Title: Insulin-regulated phosphorylation sites in mouse 3T3-L1 adipocytes (1 to 380 of 1141)

Mouse 3T3-L1 fibroblasts were differentiated into adipocytes, and untreated cells stimulated with insulin were compared with unstimulated cells. Insulin acts through its receptor tyrosine kinase, which activates the PI3K–Akt–mTOR and ERK pathways. In fat cells these pathways drive glucose uptake and lipid synthesis and hold back lipolysis.

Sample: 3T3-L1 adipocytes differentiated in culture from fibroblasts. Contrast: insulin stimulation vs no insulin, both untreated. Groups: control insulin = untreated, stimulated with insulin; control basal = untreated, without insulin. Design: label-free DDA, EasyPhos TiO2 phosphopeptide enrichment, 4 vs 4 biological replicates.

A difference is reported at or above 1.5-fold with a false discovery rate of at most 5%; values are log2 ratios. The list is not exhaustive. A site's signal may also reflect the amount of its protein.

Of 9816 phosphorylation sites tested, 878 were higher and 263 lower in “control insulin” than in “control basal”.

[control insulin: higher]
gene,site,accession,log2 ratio,replicates agreeing,q
Gga2,S418,Q6P5E6,+6.1,4/4,0.0003
Rps6,S235,P62754,+5.7,4/4,6e-05
Pde3b,S536,Q61409,+5.6,4/4,0.0001
Eif4ebp2,T46,P70445,+5.5,4/4,2e-05
Rps6,S236,P62754,+5.4,4/4,1e-05
Pde3b,S474,Q61409,+5.4,4/4,0.0001
Afdn,S1795,Q9QZQ1,+5.3,4/4,2e-05
Rps6,S244,P62754,+5.1,4/4,0.0004
Eif4ebp2,S65,P70445,+4.9,4/4,4e-06
Acaca,S5,Q5SWU9,+4.8,4/4,0.0006
Setd1a,S1176,E9PYH6,+4.7,3/3,7e-05
Setd1a,T1174,E9PYH6,+4.7,4/4,1e-05
Rps6,S240,P62754,+4.6,4/4,0.005
Rps6ka3,S375,P18654,+4.5,4/4,0.001
Irs2,S362,P81122,+4.4,4/4,2e-05
Hdgfl2,S450,Q3UMU9,+4.4,4/4,0.0003
Cct2,S260,P80314,+4.3,4/4,0.0003
Mapk3,T203,Q63844,+4.2,4/4,4e-06
Tns1,S572,E9Q0S6,+4.2,4/4,0.0001
Tom1,S462,O88746,+4.2,4/4,0.0002
Tns1,S575,E9Q0S6,+4.1,3/3,0.0003
Bltp3a,S430,B2KF50,+4.1,4/4,0.0001
Prkag2,S143,Q91WG5,+4.0,4/4,5e-06
Strap,T345,Q9Z1Z2,+4.0,3/3,0.002
Mapk1,T183,P63085,+4.0,4/4,7e-06
Mapk3,Y205,Q63844,+3.9,4/4,4e-06
Gys1,S728,Q9Z1E4,+3.9,4/4,0.0002
Akt1s1,T247,Q9D1F4,+3.9,4/4,2e-05
Numa1,S1974,E9Q7G0,+3.9,4/4,0.002
Wdr81,S1570,Q5ND34,+3.9,4/4,9e-05
Iws1,S667,Q8C1D8,+3.9,4/4,0.004
Slc26a2,S12,Q62273,+3.8,4/4,0.0003
Mast2,S149,Q60592,+3.8,4/4,4e-05
Ncbp1,S22,Q3UYV9,+3.8,4/4,2e-05
Mepce,S126,Q8K3A9,+3.8,3/3,0.0004
Anks1a,S461,P59672,+3.8,4/4,0.0006
Clcc1,S433,Q99LI2,+3.8,4/4,0.0008
Mapk1,Y185,P63085,+3.7,4/4,4e-06
Pikfyve,S23,Q9Z1T6,+3.7,4/4,0.05
Ulk1,S450,O70405,+3.7,4/4,4e-06
Clcc1,S429,Q99LI2,+3.7,4/4,0.001
Etv3,S245 and/or S250,Q8R4Z4,+3.6,4/4,0.0003
Pdcd4,S76,Q61823,+3.6,4/4,0.0001
Larp1,S743,Q6ZQ58,+3.6,4/4,8e-05
Mindy1,S103,Q76LS9,+3.6,4/4,0.0002
Eif4ebp2,T70,P70445,+3.5,4/4,4e-06
Ankle2,S820,Q6P1H6,+3.5,4/4,0.0006
Mff,T112,Q6PCP5,+3.4,4/4,0.0004
Mavs,S220,Q8VCF0,+3.4,4/4,1e-05
Phip,S674,Q8VDD9,+3.4,4/4,0.0001
Lpin1,S356,Q91ZP3,+3.4,4/4,6e-05
Toe1,S349,Q9D2E2,+3.4,4/4,0.0002
Cep170,S1155,Q6A065,+3.4,4/4,0.002
Pde3b,S296,Q61409,+3.4,4/4,0.0002
Bcl2l11,S73,O54918,+3.3,4/4,0.0001
Atg2b,S885,Q80XK6,+3.3,4/4,0.003
Dab2ip,S995,Q3UHC7,+3.3,3/3,0.0003
Arhgap35,S589,Q91YM2,+3.3,4/4,7e-05
Cdkn2aip,S124,Q8BI72,+3.3,2/2,0.004
Stmn1,S25,P54227,+3.2,4/4,0.0002
Arhgap24,S624,Q8C4V1,+3.2,4/4,0.001
Fkbp15,S344,Q6P9Q6,+3.2,3/3,0.003
Hdgfl2,S454,Q3UMU9,+3.2,3/3,0.01
Eif4b,S425,Q8BGD9,+3.2,3/3,0.006
Mtss2,S564,Q6P9S0,+3.1,3/3,0.0005
Snx2,T104,Q9CWK8,+3.1,4/4,0.03
Rragc,S2,Q99K70,+3.1,4/4,0.003
Phka2,S735,Q8BWJ3,+3.1,4/4,0.0003
Szt2,S3230,A2A9C3,+3.1,4/4,0.002
Usp24,S1296,B1AY13,+3.1,4/4,0.0003
Ahnak,S136,E9Q616,+3.1,4/4,9e-06
Eif4b,S422,Q8BGD9,+3.0,4/4,0.0001
Tnks1bp1,T1025,P58871,+3.0,3/3,0.001
Pcbp2,S268,Q61990,+3.0,4/4,0.0003
Atf7,T326,Q8R0S1,+3.0,4/4,0.0003
Iqsec1,S223,Q8R0S2,+3.0,3/3,0.0003
Tex2,S269,Q6ZPJ0,+3.0,4/4,0.0003
Ahnak,S5553,E9Q616,+3.0,4/4,0.001
Pfkfb3,S461,A2AUP3,+3.0,4/4,3e-05
Zc3h11a,S289,Q6NZF1,+3.0,4/4,9e-06
Nfia,S303,Q02780,+2.9,4/4,0.02
Nop56,S554,Q9D6Z1,+2.9,4/4,6e-05
Gsk3b,S9,Q9WV60,+2.9,4/4,0.0006
Golga5,S153,Q9QYE6,+2.9,4/4,9e-05
Phactr4,S145,Q501J7,+2.9,4/4,0.03
Chd2,S1727,E9PZM4,+2.9,4/4,0.0008
Tasor,S339,Q69ZR9,+2.9,3/3,0.002
Gigyf2,S30,Q6Y7W8,+2.9,4/4,7e-05
Trafd1,S448,Q3UDK1,+2.9,2/2,0.002
Tsc22d4,S271,Q9EQN3,+2.8,4/4,3e-05
Bcl9l,S956,Q67FY2,+2.8,4/4,0.0003
Sh3bp1,S632,P55194,+2.8,4/4,0.0002
Rps6ka3,T365,P18654,+2.8,4/4,0.0003
Pcif1,T150,P59114,+2.8,3/3,0.0006
Akap12,S273,Q9WTQ5,+2.8,4/4,0.03
Pex14,S252,Q9R0A0,+2.8,4/4,0.02
Cdyl,S203,Q9WTK2,+2.8,4/4,0.001
Q922M7,S193,Q922M7,+2.8,4/4,0.001
Pde3b,S274,Q61409,+2.8,4/4,0.001
Rps6ka1,S352,P18653,+2.8,4/4,0.03
Rps6kb2,S417,Q9Z1M4,+2.8,4/4,0.003
Irs1,S522,P35569,+2.8,4/4,0.0005
Fam13a,S287,Q8BGI4,+2.8,4/4,0.0003
Phf14,S828,Q9D4H9,+2.7,4/4,0.0002
Arhgap29,S920,Q8CGF1,+2.7,4/4,0.0004
Larp1,T762,Q6ZQ58,+2.7,3/3,0.004
Eef2k,S73,O08796,+2.7,4/4,0.003
Stk11ip,S422,Q3TAA7,+2.7,4/4,0.001
Rreb1,S1629,Q3UH06,+2.7,2/2,0.0009
Parp3,S8,Q3ULW8,+2.7,3/3,0.005
Mknk2,S74,Q8CDB0,+2.7,4/4,0.0002
Gys1,S732,Q9Z1E4,+2.7,4/4,0.04
Plekhf2,S226,Q91WB4,+2.7,4/4,0.0002
Fam8a1,S31,Q3URQ4,+2.7,4/4,0.02
Abhd15,S425,Q5F2F2,+2.7,4/4,2e-05
Cic,S2275,Q924A2,+2.7,4/4,1e-05
Pum1,S209,Q80U78,+2.7,3/3,0.009
Gorasp2,S418,Q99JX3,+2.7,4/4,0.0004
Gab1,S420,Q9QYY0,+2.7,4/4,8e-05
Tpr,S2223,F6ZDS4,+2.7,4/4,2e-05
Stx7,S129,O70439,+2.7,4/4,0.0004
Shc1,Y423,P98083,+2.7,4/4,0.0001
Tanc2,S1462,A2A690,+2.7,3/3,0.006
Cdc42bpb,S1695,Q7TT50,+2.7,4/4,7e-05
Prrc2c,S904,Q3TLH4,+2.7,4/4,0.004
Gigyf2,S26,Q6Y7W8,+2.7,4/4,0.001
Pdcd4,S457,Q61823,+2.7,4/4,0.0009

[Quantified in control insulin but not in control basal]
gene,site,accession,replicates detected
Pcbp1,S264,P60335,4/4
Araf,S186,P04627,4/4
Pfkfb3,S467,A2AUP3,4/4
Akt3,S476,Q9WUA6,4/4
Rps6,S242,P62754,4/4
Irs2,S381,P81122,4/4
Tns1,T1066,E9Q0S6,4/4
Lnpk,S194,Q7TQ95,4/4
Insr,Y1175,P15208,4/4
Insr,Y1179,P15208,4/4
Rps6kb1,T444,Q8BSK8,4/4
Rps6kb2,S423,Q9Z1M4,4/4
Araf,T181,P04627,4/4
Rps6kb1,S441,Q8BSK8,4/4
Nedd4,S342,P46935,4/4
Raph1,S861,F2Z3U3,4/4
Spag7,S219,Q7TNE3,4/4
Hbs1l,S63,Q69ZS7,4/4
Raph1,S858,F2Z3U3,4/4
Slc1a3,Y523,P56564,4/4
Akt1,S473,P31750,4/4
Wnk4,S676,Q80UE6,4/4
Taf15,S373,Q8BQ46,4/4
Eif4ebp2,S4,P70445,4/4
Tbc1d4,S324,Q8BYJ6,4/4
Irs1,S302,P35569,4/4
Ptbp3,S134,Q8BHD7,4/4
Xrn1,S1664,P97789,4/4
Snx16,S51,Q8C080,4/4
Tns1,S1070,E9Q0S6,4/4
Zc3h11a,S741,Q6NZF1,4/4
Rab3gap1,S536,Q80UJ7,4/4
Jpt2,S97,Q6PGH2,4/4
Pde3b,S550,Q61409,4/4
Akt2,T309,Q60823,4/4
Oxr1,S202,Q4KMM3,4/4
Raf1,S29,Q99N57,4/4
Akt1,S477,P31750,4/4
Chd8,S2040,Q09XV5,4/4
Irs2,S1163,P81122,4/4
Afdn,S1211,Q9QZQ1,4/4
Ccdc6,T373,D3YZP9,4/4
Wdr44,S346,Q6NVE8,4/4
Aspscr1,S279,Q8VBT9,4/4
Eef2k,S365,O08796,4/4
Epb41l1,T475,Q9Z2H5,4/4
Raph1,S611,F2Z3U3,4/4
Ulk1,S543,O70405,4/4
Herc1,S1406,E9PZP8,4/4
Plekhm1,S466,Q7TSI1,4/4
Irs2,S1257,P81122,4/4
Tln1,S467,P26039,4/4
Rapgef6,S1070,Q5NCJ0,4/4
Irs1,Y935,P35569,4/4
Pip4p1,S169,Q3TWL2,4/4
Cdc27,S365,A2A6Q5,4/4
Ncbp1,T21,Q3UYV9,4/4
Magee1,S128,Q6PCZ4,4/4
Pikfyve,S329,Q9Z1T6,4/4
Washc2,S1003,Q6PGL7,4/4
Irs1,S612,P35569,4/4
Hdgf,S107,P51859,4/4
Map3k3,S337,Q61084,4/4
Tpr,T2184,F6ZDS4,4/4
Camsap1,S1069,A2AHC3,4/4
Sntb2,S202,Q61235,4/4
Gorab,T90,Q8BRM2,4/4
Eya3,S194,P97480,4/4
Pde3b,S539,Q61409,4/4
Ehmt2,S287,Q9Z148,4/4
Nelfa,T277,Q8BG30,4/4
Clasp2,S1021,Q8BRT1,4/4
Arhgef5,S782,E9Q7D5,4/4
Ahcyl1,S2,Q80SW1,4/4
Macf1,S1376,B1ARU4,4/4
Ppp2r5b,S16,Q6PD28,4/4
Arhgef11,S557,E9Q0A3,4/4
Ybx1,S207,P62960,4/4
Arhgef40,S970,Q3UPH7,4/4
Tnrc6b,S422,Q8BKI2,4/4
Q6PIU9,S248,Q6PIU9,4/4
Secisbp2,S229,Q3U1C4,4/4
Gab2,S532,Q9Z1S8,4/4
Gm20425,S964,E9Q035,4/4
Rps6kb2,S416,Q9Z1M4,4/4
Ppp1r13l,T123,Q5I1X5,4/4
Aff4,S831,Q9ESC8,4/4
Tmem131,S1338,O70472,4/4
Zc3hav1,S257,D3Z5I1,4/4
Gtf2i,S103,Q9ESZ8,4/4
Ctdspl2,S9,Q8BG15,4/4
Plekhg3,S1136 and/or S1141,Q4VAC9,4/4
Cav1,Y14,P49817,4/4
Add3,T12,Q9QYB5,4/4
Dab2ip,S992,Q3UHC7,4/4
Tut7,S830,Q5BLK4,4/4
Uvrag,S492,Q8K245,4/4
Ulk1,T635,O70405,4/4
Kif13a,T1717,Q9EQW7,4/4
Fbxo30,S383,Q8BJL1,4/4
Rps6ka1,T348,P18653,4/4
Fosl2,S320,P47930,4/4
Pik3c2a,S261,Q61194,4/4
Ncoa6,S1485,Q9JL19,4/4
Zc3hav1,S350,D3Z5I1,4/4
Lrrfip1,S302,Q3UZ39,4/4
Zbtb21,S352,G3X9A3,4/4
Smpd4,S130,Q6ZPR5,4/4
Stx4,Y251,P70452,4/4
Akt1,T479,P31750,4/4
Slc35e1,S363,Q8CD26,4/4
Tbc1d4,S320,Q8BYJ6,4/4
Ppp2r5a,S38,Q6PD03,4/4
Clasp2,S884,Q8BRT1,4/4
Pfkfb3,S478,A2AUP3,4/4
Lrrc16a,S1285,D3Z030,4/4
Nav3,S1462 and/or S1466,Q80TN7,4/4
Sash1,S1011,P59808,4/4
Amfr,S542,Q9R049,4/4
Tfeb,S73,Q9R210,4/4
Twf1,S2,Q91YR1,4/4
Mtmr14,S528,Q8VEL2,4/4
Fhod1,T499,Q6P9Q4,4/4
Rlim,S163,Q9WTV7,4/4
Tmem131,S1341,O70472,4/4
Rad17,S70,Q6NXW6,4/4
Ulk2,S772 and/or S781,Q9QY01,4/4

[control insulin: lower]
gene name,site,accession,log2 ratio,replicates agreeing,q
Cic,S774 and/or S778,Q924A2,-4.5,2/2,0.02
Msl2,S447 and/or T449 and/or Y453,Q69ZF8,-4.5,2/2,0.0002
Tcea1,S96,P10711,-3.6,2/2,0.0002
Kansl3,S511 and/or S515,A2RSY1,-2.8,3/3,0.0008
Plin1,S126,Q8CGN5,-2.7,4/4,2e-05
Gtf2f1,S433,Q3THK3,-2.6,3/3,0.004
Eef2,T59,P58252,-2.6,4/4,0.0007
Eef2,T57,P58252,-2.6,4/4,0.0006
Slc9a1,S609,Q61165,-2.5,4/4,0.008
Klc4,S566,Q9DBS5,-2.5,2/2,0.04
Sbf1,S1141,Q6ZPE2,-2.5,3/3,0.01
Mrgbp,S191,Q9DAT2,-2.4,3/3,0.0007
Lipe,S651,P54310,-2.1,4/4,0.0001
Mcam,S608,Q8R2Y2,-2.1,4/4,0.002
Map1s,S458,Q8C052,-2.1,4/4,0.001
Tbc1d4,S598,Q8BYJ6,-2.0,4/4,0.0006
Rb1cc1,S1366,Q9ESK9,-2.0,2/2,0.04
Akt1s1,S203,Q9D1F4,-2.0,4/4,0.006
Plin1,S410,Q8CGN5,-2.0,4/4,0.0002
Brd8,S456,Q8R3B7,-1.9,4/4,0.0003
Gm42715,S1679,A0A087WP63,-1.9,2/2,0.01
Gas2l1,S482,Q8JZP9,-1.9,4/4,0.0005
Map4k4,S894,P97820,-1.9,2/2,0.003
Phka2,S729,Q8BWJ3,-1.9,3/3,0.0004
Cdc42bpb,S1688,Q7TT50,-1.8,3/3,0.0005
Plin1,S81,Q8CGN5,-1.8,4/4,0.007
Vcan,S2585,Q62059,-1.8,4/4,0.003
Afap1,S665,Q80YS6,-1.8,3/3,0.03
Zcchc8,T499,Q9CYA6,-1.7,2/2,0.05
Arhgap24,S397,Q8C4V1,-1.7,4/4,0.007
Slc9a1,S606,Q61165,-1.7,4/4,0.01
Eif6,S239,O55135,-1.7,2/2,0.008
Fryl,S1958,F8VQ05,-1.7,2/2,0.004
Mast3,S1217,Q3U214,-1.6,3/3,0.03
Eif4g1,S1081,Q6NZJ6,-1.6,4/4,0.001
Map4k4,S836,P97820,-1.6,4/4,0.005
Rbsn,S225,Q80Y56,-1.6,3/3,0.007
Ndrg2,S338,Q9QYG0,-1.6,4/4,0.02
Plin1,S433,Q8CGN5,-1.6,4/4,0.04
Ccnl1,S344,Q52KE7,-1.6,4/4,0.05
Phkb,S19,Q7TSH2,-1.6,4/4,0.0006
Ahnak,S5519,E9Q616,-1.6,4/4,0.02
Ahnak,S5518,E9Q616,-1.6,4/4,0.02
Eif4g3,S164,Q80XI3,-1.6,4/4,0.003
Klc1,S520 and/or S523,O88447,-1.5,3/3,0.003
Ensa,S109,P60840,-1.5,3/3,0.004
Map2,S1791,P20357,-1.5,3/3,0.02
Map3k20,S691,Q9ESL4,-1.5,3/3,0.04
Alkbh5,S372,Q3TSG4,-1.5,3/3,0.02
Apbb2,S330,Q9DBR4,-1.5,4/4,0.0004
Lemd2,S145,Q6DVA0,-1.5,3/3,0.05
Eef2k,S444,O08796,-1.5,3/3,0.001
Afdn,S1172,Q9QZQ1,-1.5,4/4,0.0003
Layn,S299,Q8C351,-1.5,4/4,0.0003
Tnks1bp1,S429,P58871,-1.5,4/4,0.0005
Dclk1,S337,Q9JLM8,-1.5,4/4,0.002
Sptbn1,S2340,Q62261,-1.5,3/3,0.007
Helb,S942,Q6NVF4,-1.5,3/3,0.001
Vcan,S2586,Q62059,-1.4,4/4,0.02
Ybx3,S328,Q9JKB3,-1.4,4/4,0.001
Cdk13,T1058,Q69ZA1,-1.4,4/4,0.007
Pbx2,S330,O35984,-1.4,4/4,0.0004
Atxn2l,S683,Q7TQH0,-1.4,4/4,0.002
Gsk3b,S25,Q9WV60,-1.4,2/2,0.04
Slc4a7,T951,Q8BTY2,-1.4,2/2,0.03
Eepd1,S25,Q3TGW2,-1.4,3/3,0.01
Dpysl2,T514 and/or S518,O08553,-1.4,3/3,0.003
Fhip1b,S900,Q3U2I3,-1.4,4/4,0.04
Sik3,S1026,Q6P4S6,-1.4,3/3,0.004
Cdc42bpa,S1693,Q3UU96,-1.3,2/2,0.04
Helb,S946,Q6NVF4,-1.3,2/2,0.02
Hnrnph1,T100,O35737,-1.3,2/2,0.02
Palm,T145,Q9Z0P4,-1.3,4/4,0.03
Slain2,S392,Q8CI08,-1.3,4/4,0.001
Slc4a10,S238,Q5DTL9,-1.3,4/4,0.0003
Atf7,S97,Q8R0S1,-1.3,4/4,0.002
Ubr4,T2712,A2AN08,-1.3,3/3,0.006
Gas7,S108,Q60780,-1.3,3/3,0.004
Xpo6,S598 and/or S611,Q924Z6,-1.3,4/4,0.005
Phka1,S986,P18826,-1.2,4/4,0.002
Ints1,S1328,Q6P4S8,-1.2,3/3,0.02
Itpr3,S934,P70227,-1.2,3/3,0.02
Palld,S1146,Q9ET54,-1.2,4/4,0.005
Cd248,S754,Q91V98,-1.2,3/3,0.01
Map3k20,S634,Q9ESL4,-1.2,3/3,0.004
Dpysl3,T509,Q62188,-1.2,2/2,0.04
Epb41l3,S486,Q9WV92,-1.2,4/4,0.003
Reps1,S539,O54916,-1.2,3/3,0.02
Rrbp1,S187,Q99PL5,-1.2,4/4,0.008
Tns1,S163,E9Q0S6,-1.2,3/3,0.02
Palm,T141,Q9Z0P4,-1.2,3/3,0.002
Map1a,S2226,Q9QYR6,-1.2,4/4,0.04
Ston1,S189,Q8CDJ8,-1.2,3/3,0.005
Gramd1a,S265,Q8VEF1,-1.2,3/3,0.01
Add3,S673,Q9QYB5,-1.2,4/4,0.03
Trps1,S1062,Q925H1,-1.2,4/4,0.02
Tsc22d4,S219,Q9EQN3,-1.2,2/2,0.05
Slain2,S358,Q8CI08,-1.2,4/4,0.02
Map3k7,S427,Q62073,-1.2,4/4,0.003
Clip1,S347,Q922J3,-1.2,2/2,0.05
Sh2b2,S584,Q9JID9,-1.2,3/3,0.04
Kank2,T14,Q8BX02,-1.1,4/4,0.006
Rb1cc1,T285,Q9ESK9,-1.1,3/3,0.05
Tpd52l2,S5,Q9CYZ2,-1.1,4/4,0.002
Tagln2,S163,Q9WVA4,-1.1,4/4,0.006
Gtf2f1,S385,Q3THK3,-1.1,3/3,0.001
Map4k4,S549,P97820,-1.1,4/4,0.005
Vim,S420,P20152,-1.1,4/4,0.03
Zranb2,S290,Q9R020,-1.1,4/4,0.005
Prune2,S1450,Q52KR3,-1.1,3/3,0.02
Nfrkb,S351,Q6PIJ4,-1.1,3/3,0.005
Arfip1,S39,G5E8V9,-1.1,3/3,0.04
Kank2,S19,Q8BX02,-1.1,4/4,0.003
Gtf2f1,T389,Q3THK3,-1.1,4/4,0.0006
Itpr3,S2669,P70227,-1.1,3/3,0.04
Tanc1,S64,Q0VGY8,-1.1,2/2,0.03
Senp3,T170,Q9EP97,-1.1,2/2,0.03
Arhgap31,S272,A6X8Z5,-1.1,4/4,0.03
Trim56,S450,Q80VI1,-1.1,4/4,0.04
Zc3h13,S949,E9Q784,-1.1,2/2,0.02
Nav3,S1116,Q80TN7,-1.1,3/3,0.03
Cobll1,T304,Q3UMF0,-1.1,4/4,0.0006
Pdlim2,S199,Q8R1G6,-1.1,4/4,0.03
Tanc1,S60,Q0VGY8,-1.1,3/3,0.02
Osbpl11,S194,Q8CI95,-1.1,4/4,0.0006
Pgm3,S64,Q9CYR6,-1.1,4/4,0.02

The list is led by well-known insulin targets, including ribosomal protein S6, Pde3b (an Akt site that suppresses cAMP), 4E-BP2, PRAS40 (Akt1s1 T247) and ERK1/2. Insulin receptor Y1175 and Y1179 were detected only after stimulation. Protein kinase A sites on perilipin-1 and hormone-sensitive lipase (Lipe S651) fall, consistent with insulin restraining lipolysis.